# Protein content of human HEK-293 cells, parental and clones overexpressing 3'-tRF-CysGCA (1 to 255 of 6898)

Whole-cell protein extracts came from human embryonic kidney HEK-293 cells: the parental line and three clones stably carrying a plasmid with a tRNA-CysGCA gene. Cells process the extra tRNA into a 3' fragment cleaved in the T-loop, 3'-tRF-CysGCA. This fragment loads into Argonaute-containing RISC complexes and can repress mRNAs by base-pairing, much like a microRNA. All lines are pooled here to describe what these cells contain.

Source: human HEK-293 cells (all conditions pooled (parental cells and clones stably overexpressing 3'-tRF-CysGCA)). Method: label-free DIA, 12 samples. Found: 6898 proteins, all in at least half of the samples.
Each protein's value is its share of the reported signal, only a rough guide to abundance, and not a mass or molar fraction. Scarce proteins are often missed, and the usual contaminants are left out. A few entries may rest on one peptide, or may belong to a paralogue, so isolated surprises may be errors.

- TUBA8/TUBA3C/TUBA3E/… | 1.7%
- H2AX | 1.6%
- ACTB/ACTG1 | 1.6%
- TUBA4A/TUBA8/TUBA3C/… | 1.6%
- H2AC11/H2AC4/H2AC7/… | 1.4%
- HSPA8/HSPA1A/HSPA1B/… | 1.3%
- GAPDH | 1.2%
- H2BC14/H2BC12L/H2BC21/… | 1.1%
- HSPA1A/HSPA1B | 0.97%
- TUBB/TUBB2A/TUBB2B/… | 0.95%
- LDHB/LDHC/LDHAL6A/… | 0.73%
- HSP90AB2P/HSP90AA1/HSP90AB1/… | 0.71%
- PPIA | 0.62%
- H4C1 | 0.6%
- PKM | 0.6%
- HSP90AB1 | 0.59%
- HSP90AA1/HSP90AB1/HSP90AB3P/… | 0.58%
- TRAP1 | 0.54%
- HNRNPC | 0.53%
- EEF1A1/EEF1A1P5 | 0.49%
- ACTG1 | 0.47%
- HNRNPA1L3/HNRNPA1 | 0.45%
- HSP90AA4P/HSP90AA1 | 0.45%
- YWHAZ/SFN/YWHAB/… | 0.42%
- VIM | 0.42%
- POTEE/ACTB/ACTG1/… | 0.41%
- RAN | 0.38%
- CKB | 0.37%
- ENO1 | 0.37%
- YWHAE | 0.32%
- TUBB4B/TUBB4A/TUBB3 | 0.31%
- HSP90AA5P/HSP90AA1 | 0.3%
- SLC25A5/SLC25A6 | 0.29%
- AHCYL1/AHCYL2 | 0.29%
- RPSA/RPSA2 | 0.29%
- EIF4A1/EIF4A2 | 0.29%
- HNRNPU | 0.29%
- NIBAN2 | 0.28%
- EEF2 | 0.27%
- HSP90B1 | 0.26%
- HNRNPA2B1 | 0.25%
- DDX5/DDX17 | 0.25%
- HNRNPK | 0.25%
- TUBB8/TUBB4B/TUBB4A | 0.25%
- PCBP2 | 0.23%
- MIF | 0.22%
- CCT8 | 0.21%
- AKAP12 | 0.21%
- H3-7/H3-3A/H3C15/… | 0.2%
- NME1/NME2P1/NME2 | 0.19%
- UBB/UBC/RPS27A/… | 0.19%
- PPIB | 0.18%
- PTMA | 0.18%
- EEF1G | 0.18%
- TPI1 | 0.17%
- CCT3 | 0.17%
- YWHAB/YWHAH/YWHAQ/… | 0.17%
- HSPD1 | 0.16%
- PTGES3 | 0.16%
- PDIA6 | 0.16%
- NONO | 0.16%
- PRDX2/PRDX1 | 0.16%
- RPS3 | 0.16%
- NPM1 | 0.16%
- HNRNPM | 0.15%
- ATP5F1A | 0.15%
- ATP5F1B | 0.15%
- UBA1 | 0.15%
- H3-3A | 0.15%
- KRT8/KRT7/DES/… | 0.15%
- RPL30 | 0.15%
- CALR | 0.15%
- PRDX6 | 0.15%
- CALM2/CALM3/CALM1 | 0.15%
- HNRNPD | 0.15%
- NCL | 0.15%
- PLS1/PLS3/LCP1 | 0.14%
- DES/VIM | 0.14%
- PCBP1 | 0.14%
- DDX39B/DDX39A | 0.14%
- CD81 | 0.14%
- SRSF6/SRSF5/SRSF4 | 0.14%
- HNRNPA3 | 0.14%
- RPLP2 | 0.14%
- CAPN2 | 0.14%
- MYH10/MYH9 | 0.14%
- DDX3Y/DDX5/DDX3X/… | 0.13%
- RPL12 | 0.13%
- RPS5 | 0.13%
- RPRD1B | 0.13%
- RPLP1 | 0.13%
- TMPRSS13/PRSS1 | 0.13%, detected in 6 of 12
- ALDOA | 0.13%
- LDHA | 0.12%
- EIF5A2/EIF5A/EIF5AL1 | 0.12%
- ILF3 | 0.12%
- INA/DES/NEFH/… | 0.12%
- RPL11 | 0.12%
- PGAM1 | 0.12%
- GPI | 0.12%
- PLS3 | 0.12%
- RPL23 | 0.12%
- PGK1 | 0.12%
- C1QBP | 0.11%
- PARP1 | 0.11%
- CS | 0.11%
- RACK1 | 0.11%
- FLNA | 0.11%
- MDH2 | 0.11%
- LMNB2 | 0.11%
- IGF2BP1 | 0.11%
- ORC5 | 0.11%
- ARHGDIA | 0.11%
- RPS10 | 0.11%
- TPM2/TPM1/TPM3/… | 0.11%
- HSPA5 | 0.11%
- TKT | 0.11%
- RPS14 | 0.1%
- RPS7 | 0.1%
- PHB1 | 0.1%
- RPL27A | 0.1%
- TRIM28 | 0.1%
- NACA | 0.1%
- SLC25A3 | 0.1%
- HMGB1/HMGB2 | 0.099%
- YBX1 | 0.099%
- DDX21 | 0.098%
- PHB2 | 0.098%
- SLC25A6 | 0.098%
- KPNB1 | 0.097%
- PRPF19 | 0.095%
- SFPQ/NONO | 0.094%
- DDX42 | 0.093%
- NME2 | 0.093%
- CSE1L | 0.092%
- HSPA9 | 0.092%
- CCT4 | 0.091%
- RPLP0 | 0.091%
- MATR3 | 0.091%
- PRDX1 | 0.09%
- ARF3/ARF5/ARF1 | 0.09%
- SYNCRIP/HNRNPR | 0.09%
- IGF2BP2/IGF2BP3/IGF2BP1 | 0.089%
- RPS20 | 0.089%
- ACTN4/ACTN1 | 0.089%
- GTF3C4 | 0.089%
- COX4I1 | 0.086%
- RAB15/RAB1C/RAB1A/… | 0.086%
- ANP32A/ANP32B | 0.085%
- ANAPC7 | 0.085%
- NME2P1/NME2 | 0.084%
- RBMX/RBMXL1 | 0.083%
- RPS4X/RPS4Y2 | 0.081%
- P4HB | 0.081%
- GOT2 | 0.08%
- CANX | 0.08%
- FBL | 0.078%
- ILF2 | 0.078%
- ATP5MG | 0.078%
- CCT7 | 0.078%
- PRRC1 | 0.078%
- FASN | 0.078%
- SAFB2 | 0.077%
- CLIC1 | 0.077%
- EEF1B2 | 0.076%
- PDIA3 | 0.076%
- MTHFD1 | 0.076%
- DHX9 | 0.075%
- SNRPD3 | 0.075%
- PDIA4 | 0.075%
- MCCC2 | 0.075%
- SETSIP/SET | 0.075%
- MT-CO2 | 0.075%
- RPS27/RPS27L | 0.075%
- SHMT2 | 0.074%
- HNRNPL | 0.074%
- PA2G4 | 0.074%
- PCNA | 0.074%
- ATP1A1/ATP4A/ATP1A3/… | 0.073%
- GALK1 | 0.073%
- MDH1 | 0.072%
- U2AF2 | 0.072%
- GLO1 | 0.072%
- SF3B3 | 0.072%
- HNRNPAB | 0.071%
- NAP1L4/NAP1L1 | 0.071%
- YWHAQ | 0.071%
- PPP2R1A | 0.071%
- RPS3A | 0.071%
- TCP1 | 0.071%
- TOMM22 | 0.07%
- XPNPEP3 | 0.07%
- XRCC6 | 0.07%
- PTBP1 | 0.069%
- RPS15A | 0.069%
- KPNA2 | 0.069%
- KRT18 | 0.068%
- PRDX3 | 0.068%
- ST13/ST13P5 | 0.068%
- SRSF1 | 0.068%
- NAP1L1 | 0.068%
- LYRM2 | 0.068%
- SLC11A2 | 0.068%
- VCP | 0.067%
- TUFM | 0.066%
- RPL4 | 0.066%
- GANAB | 0.066%
- NIT2 | 0.066%
- RANBP1 | 0.066%
- PRKCSH | 0.066%
- UBXN1 | 0.066%
- SUPT16H | 0.065%
- GDI2/GDI1 | 0.065%
- RPS2 | 0.065%
- SRSF2/SRSF8 | 0.065%
- PNP | 0.065%
- HNRNPH1 | 0.064%
- PABPC1/PABPC4 | 0.064%
- RBM39 | 0.063%
- PFN1 | 0.062%
- TAF15/FUS | 0.062%
- RPL13 | 0.061%
- ATP5MF | 0.061%
- AHCY | 0.061%
- LIG3 | 0.061%
- LSS | 0.06%
- RPS18 | 0.06%
- ANXA5 | 0.06%
- KHDRBS1/KHDRBS3/KHDRBS2 | 0.06%
- FKBP4 | 0.06%
- CAND1 | 0.06%
- HNRNPR | 0.059%
- PGK2/PGK1 | 0.059%
- ANXA2/ANXA2P2 | 0.059%
- TAGLN2 | 0.059%
- PHGDH | 0.059%
- CCT6A | 0.058%
- RPS25 | 0.058%
- PLEC/EPPK1 | 0.058%
- PGD | 0.057%
- CLTC | 0.057%
- TIMMDC1 | 0.057%
- RBBP7/RBBP4 | 0.057%
- TMPO | 0.057%
- RAB11A/RAB11B | 0.057%
- ATP5PO | 0.057%
- MYL6 | 0.056%
- NIPSNAP2 | 0.056%
- RPL14 | 0.056%
- HSPA4/HSPA4L/HSPH1 | 0.056%
- SRSF7 | 0.056%
- LMNB1 | 0.055%
- HDAC1/HDAC2 | 0.055%
- LCP1 | 0.055%
- EEF1D | 0.055%

Cytoskeletal actins and tubulins, core histones, HSP70 and HSP90 chaperones, and glycolytic enzymes such as GAPDH, PKM, ENO1 and LDHB make up the top of the list, as expected for a proliferating cultured line. Creatine kinase B also ranks high, in keeping with the neuronal-like features known for HEK-293. Values are each protein's share of the total signal, not absolute amounts. The 12 samples are repeated runs of just four cell lines (the parental line and three clones), not independent biological replicates. Many entries are groups of closely related genes that share peptides, such as actin, tubulin and HSP90 paralogues and pseudogenes, so the named isoform is not always the one actually measured.